YWHAH, Tyrosine 3-monooxygenase/tryptophan 5-monooxygenase activation protein eta, Canis lupus

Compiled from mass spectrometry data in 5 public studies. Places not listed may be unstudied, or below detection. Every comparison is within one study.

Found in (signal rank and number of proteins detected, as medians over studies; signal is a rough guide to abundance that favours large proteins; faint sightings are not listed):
* endothelial colony-forming cells — no. 19 of 7200 (1 study)
* mammary tumor — no. 460 of 2000 (1 study)

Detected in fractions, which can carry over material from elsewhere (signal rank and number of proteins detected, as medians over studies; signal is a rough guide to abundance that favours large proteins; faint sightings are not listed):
* distal colon, mucus — no. 93 of 3600 (1 study)
* proximal colon, mucus — no. 110 of 3200 (1 study)
* ileum, mucus — no. 140 of 3100 (1 study)
* jejunum, mucus — no. 150 of 3500 (1 study)
* cerebrospinal fluid, extracellular vesicles — no. 91 of 1300 (1 study)
* cecum, mucus — no. 140 of 2700 (1 study)
* duodenum, mucus — no. 180 of 3300 (1 study)
* dog uterine stromal cells, extracellular vesicles — no. 560 of 2200 (1 study)

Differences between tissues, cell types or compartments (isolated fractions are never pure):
* SEC fraction 3 (EV-enriched) vs intact CSF — pooled cerebrospinal fluid from dogs — 58× higher (n=3)